Title: Homo sapiens Centromere protein X (CENPX)

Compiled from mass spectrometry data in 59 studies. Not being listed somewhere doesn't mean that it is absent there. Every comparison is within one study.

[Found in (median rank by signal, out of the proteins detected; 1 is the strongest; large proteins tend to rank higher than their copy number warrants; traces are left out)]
- 22Rv1 cells  no. 3200 of 7300 (1 study)
- HEK293T cells  no. 4000 of 8100 (3 studies, 3500 to 6000)
- MIA PaCa-2 cells  no. 4300 of 8600 (1 study)
- MOLT-4 cells  no. 3700 of 6100 (1 study)
- CD4+ T cells  no. 4100 of 7700 (1 study)
- JeKo-1 cells  no. 3600 of 5500 (1 study)
- Jurkat cells  no. 4200 of 7200 (6 studies, 2000 to 4500)
- T-ALL cells  no. 4400 of 7500 (1 study)
- A549 cells (Homo sapiens with Human adenovirus C serotype 5)  no. 3800 of 5600 (1 study)
- U2OS cells  no. 4600 of 8000 (3 studies, 3700 to 4600)
- HMC3 cells  no. 4600 of 8100 (2 studies, 3800 to 5500)
- QBI-293 cells  no. 4500 of 7000 (1 study)
- cervical squamous cell carcinoma cells  no. 4300 of 6300 (1 study)
- MCF-7 cells  no. 4800 of 7700 (6 studies, 2800 to 5400)
- LNCaP cells  no. 5100 of 8800 (1 study)
- PANC-1 cells  no. 5000 of 8200 (2 studies, 4200 to 5800)
- fibroblasts  no. 4800 of 7600 (1 study)
- induced pluripotent stem cells  no. 5600 of 8700 (2 studies, 5200 to 5900)
- Flp-In 293 cells  no. 5200 of 7700 (1 study)
- DLD-1 cells  no. 5800 of 9300 (2 studies, 5400 to 6200)
- HT-29 cells  no. 5600 of 8600 (2 studies, 4600 to 6600)
- HAP1 cells  no. 5500 of 8100 (2 studies, 5100 to 5800)
- A549 cells  no. 6000 of 9400 (2 studies, 5900 to 6200)
- PC-3 cells  no. 6300 of 9000 (1 study)
- 1321N1 cells  no. 6900 of 11000 (1 study)
- iPSC-derived cardiomyocytes  no. 7300 of 11000 (1 study)

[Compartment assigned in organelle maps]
- nucleus  NCI-H1975 cells, NCI-H2009 cells, HEK293 cells
- nucleus/chromatin  U2OS cells

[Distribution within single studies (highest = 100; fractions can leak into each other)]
- Jurkat cells 100, RPMI-8402 cells 86, MOLT-3 cells 79, A3 cells 78, down to Kasumi-10 cells 37
- fractions of neural stem cells: nucleus 100, whole 33, cytosol 19

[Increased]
- human A549-ACE2 cells | DZNep vs vehicle, SARS-CoV-2 infected | quantified only in SARS-CoV-2 DZNep (n=4)
- human A673 Ewing sarcoma cells | 3D culture vs 2D adherent culture, control shGFP cells | 1.3× (n=3)
- human induced pluripotent stem cells 201B7 vs human dermal fibroblasts HDF1388 in culture | iPSC 201B7 vs parental dermal fibroblasts | quantified only in iPSC (n=3)
- chromatin fraction of human U2OS cells | H2O2 (60 min) vs untreated | 3.2× (n=4)
- human U-2 OS osteosarcoma cells | IFN-γ (24 h) vs untreated control at 24 h | 4.6× (n=3)

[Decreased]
- human A375 melanoma cells | riboflavin-deficient vs 1 µM riboflavin medium, 144 h | quantified only in riboflavin 144 h (n=5)
- human A549 cells expressing doxycycline-induced V5-tagged proteins | IFNα (500 U/ml, 16 h) vs no IFNα, in V5-EGFP expressing cells | 2.8× (n=3)
- human A549 lung carcinoma cells | cisplatin vs dimethylformamide vehicle | 2× (n=5)
- human HCT-116 colon cancer cells | CB039 (24 h) vs DMSO | 2.1× (n=4)
- human HEK293T cells | chronic heat stress 39 °C for 4 days vs 37 °C, Hsp90α knockout | 5× (n=3)
- human HT29 colorectal cancer cells | PHD2 and GSTP1 double knockout vs control | 2.5× (n=3)
- human Ff-I01 iPSCs differentiated into hepatocyte-like cells in 2D culture | day 4 of differentiation vs day 0 iPSCs | 2.1× (n=2)
- human Ff-I01 iPSCs differentiated into hepatocyte-like cells in 2D culture | day 7 of differentiation vs day 0 iPSCs | 1.9× (n=3)
- human Ff-I01 iPSCs differentiated into hepatocyte-like cells in 2D culture | day 9 of differentiation vs day 0 iPSCs | 2× (n=3)
- human Ff-I01 iPSCs differentiated into hepatocyte-like cells in 2D culture | day 11 of differentiation vs day 0 iPSCs | 2.9× (n=3); this study has 2 more such comparisons
- human LNCaP cells | compound T (48 h) vs DMSO | 1.9× (n=3)
- human NCI-H1944 lung adenocarcinoma cells | IFN-γ (48 h) vs no IFN-γ, both with negative control siRNA | 1.3× (n=3)
- human NCI-H1944 lung adenocarcinoma cells | IFN-γ (48 h) vs no IFN-γ, both with PTP4A1 siRNA | 1.3× (n=3)
- human OMM2.5 uveal melanoma cells expressing Cas9 with a doxycycline-inducible CDS2 sgRNA | doxycycline-induced CDS2 knockout vs DMSO vehicle | 2× (n=3)
- human high-grade serous ovarian cancer cells | MEK inhibitor (72 h) vs DMSO | quantified only in DMSO (n=3)
- human PANC-1 pancreatic cancer cells | RMC-7977 (168 h) vs DMSO | 1.6× (n=3)
- human PC3 cells | compound T (48 h) vs DMSO | 1.7× (n=3)
- human ReNcell neural stem cells differentiated into neurons | day 3 vs day 0 of neuronal induction, 2D culture | 2.7× (n=2)
- human ReNcell neural stem cells differentiated into neurons | day 8 vs day 0 of neuronal induction, 2D culture | 6.4× (n=2)
- human ReNcell neural stem cells differentiated into neurons | day 18 vs day 0 of neuronal induction, 2D culture | 3.4× (n=2)
- human ReNcell neural stem cells differentiated into neurons | day 3 vs day 0 of neuronal induction, 3D culture | 2× (n=2); this study has 2 more such comparisons
- human WaGa Merkel cell carcinoma cells | TA shRNA knockdown vs no knockdown, both with doxycycline for 9 days | quantified only in control (n=3)

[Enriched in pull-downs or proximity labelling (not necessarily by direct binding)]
- streptavidin-bead pull-downs from human HEK293T cell lysate | nucleosome pull-down vs empty beads | quantified only in nucleosome (n=3)
- streptavidin-bead pull-downs from human HEK293T cell lysate | chromatosome (unmodified H1.2) pull-down vs empty beads | quantified only in chromatosome unmodified (n=3)
- streptavidin pull-downs of biotinylated proteins from human U-2 OS cells expressing TurboID-RPA2-mCherry-Cry2 vs streptavidin pull-downs of biotinylated proteins from human U-2 OS cells expressing TurboID-mCherry-Cry2 | TurboID-RPA2 with blue light vs TurboID-mCherry-Cry2 with blue light | 5.1× (n=6, technical repeats)
- streptavidin pull-downs of biotinylated proteins from human U-2 OS cells expressing TurboID-RPA2-mCherry-Cry2 vs streptavidin pull-downs of biotinylated proteins from human U-2 OS cells expressing TurboID-mCherry-Cry2 | TurboID-RPA2 dark vs TurboID-mCherry-Cry2 control | 2.3× (n=6, technical repeats)

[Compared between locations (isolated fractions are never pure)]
- human neural stem cells | nucleus vs whole cell input | 2.6× higher (n=4)
- human neural stem cells | nucleus vs cytosol | 4.4× higher (n=4)